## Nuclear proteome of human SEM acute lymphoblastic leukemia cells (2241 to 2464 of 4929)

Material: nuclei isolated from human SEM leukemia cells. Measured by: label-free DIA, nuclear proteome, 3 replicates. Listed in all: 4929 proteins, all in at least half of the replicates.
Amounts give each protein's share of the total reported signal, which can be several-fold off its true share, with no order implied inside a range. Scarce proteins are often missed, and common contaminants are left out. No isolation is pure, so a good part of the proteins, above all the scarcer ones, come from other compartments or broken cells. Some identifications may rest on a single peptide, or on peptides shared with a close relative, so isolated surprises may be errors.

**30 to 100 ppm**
- ACAA1
- ACBD5
- ACP1
- ACSL4
- ACTR5
- ACTR8
- ANAPC1
- ANKZF1
- ANP32A
- APMAP
- ARFGAP3
- ARG1
- ARID3B
- ARMC10
- ATAD5
- ATF2
- ATP5MJ
- ATP5PF
- ATR
- AURKB
- BAK1
- BAZ2A
- BCKDK
- BRCC3
- BRD9
- BRMS1L
- CAPNS1
- CCDC167
- CCNB2
- CCND3
- CCSMST1
- CDKAL1
- CEBPB
- CEP41
- CHCHD1
- CHMP1B
- CLASP1
- CMAS
- CNOT11
- CNOT7
- COPS4
- COX6A1
- CPNE8
- CRMP1
- CRTAP
- CTDNEP1
- DBT
- DDA1
- DDX55
- DGKQ
- DHCR7
- DHX40
- DNAJC10
- DTL
- DTX3L
- ECHDC1
- ELL
- ELOC
- EXOC5
- EXOC6
- FIBP
- FLT3
- GAK
- GDI2
- GID8
- GOLGA3
- GOLGA7
- GSTK1
- GTF2E1
- GTF2E2
- GTPBP10
- HLA-DRA
- HMBOX1
- HSD17B12
- IFI35
- IL16
- INTS11
- INTS6
- IPO5
- IRF2BPL
- ITPR1
- KDM5C
- KDM6A
- KIF11
- KPNA4
- L3MBTL2
- LIN52
- LUZP1
- LYAR
- MAN1A2
- MAP1A
- MAP2K7
- MARCHF5
- MBIP
- MBTD1
- MCM10
- MCRS1
- ME2
- MED30
- MED6
- MGAT2
- MIER1
- MIOS
- MIS12
- MKRN2
- MPHOSPH6
- MRNIP
- MRPL16
- MRPL18
- MRPL35
- MRPL53
- MRPS18A
- MRPS35
- MSL2
- MT-CO1
- MYADM
- NAA30
- NACC1
- NCK1
- NEIL2
- NLE1
- NME1
- NPLOC4
- NSF
- NSMCE2
- NTHL1
- OSBP
- P4HB
- PACSIN3
- PAN2
- PARK7
- PATL1
- PATZ1
- PCBP3
- PCMT1
- PDIA4
- PES1
- PET100
- PFKL
- PHF10
- PIGG
- PIGT
- PIK3AP1
- PIP4K2B
- PLOD3
- POLD3
- PREB
- PRKAA1
- PRSS12
- PSMA1
- PSMC3
- PSMC6
- PSMD2
- PTCD3
- PTPN11
- QRICH1
- QSER1
- RACGAP1
- RAD51
- RADX
- RANBP9
- RFX3
- RNF168
- RNF169
- RNF213
- RO60
- ROCK2
- RPL14
- RPS15A
- RRAS2
- SBNO1
- SEC16A
- SENP3
- SENP6
- SERPINH1
- SFMBT2
- SGPL1
- SINHCAF
- SLC30A5
- SLC30A9
- SLX9
- SMIM12
- SNAP23
- SP2
- SPC24
- STAT1
- STK19
- STK24
- SWAP70
- SZT2
- TAF12
- TAF6L
- TAOK1
- TASOR
- TBC1D5
- TFPT
- THOC7
- TLK1
- TMEM30A
- TOMM34
- TREX1
- TRIM4
- TRMT6
- TSPO
- TTN
- TXN
- TXNL1
- UBE2E1
- UBE2L3
- USO1
- USP1
- UTP15
- UTP18
- VPS13A
- VPS51
- VPS53
- VRK3
- WASHC3
- WDFY4
- WDR75
- YIF1A
- ZC3H13
- ZHX1
- ZNF865